snx9b Sorting nexin, Danio rerio

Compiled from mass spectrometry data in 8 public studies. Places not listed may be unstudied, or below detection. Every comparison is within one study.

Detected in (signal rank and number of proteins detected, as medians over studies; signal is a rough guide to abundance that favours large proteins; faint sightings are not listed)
- gastrointestinal tract | rank 1100 of 1700 (1 study)
- atrium | rank 2100 of 5300 (1 study)
- ventricle | rank 2000 of 5000 (1 study)
- sperm | rank 2600 of 4700 (1 study)
- liver | rank 3000 of 5200 (1 study)
- PAC2 cells | rank 3400 of 6400 (1 study)
- larval trunk | rank 3600 of 5700 (1 study)
- embryo | rank 5000 of 7700 (1 study)

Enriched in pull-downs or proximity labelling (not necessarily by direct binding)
- BONCAT (DBCO-agarose click) pull-downs from whole zebrafish larvae | AHA-labeled (4 mM, 48 h) vs unlabeled control | 3.4× (n=3)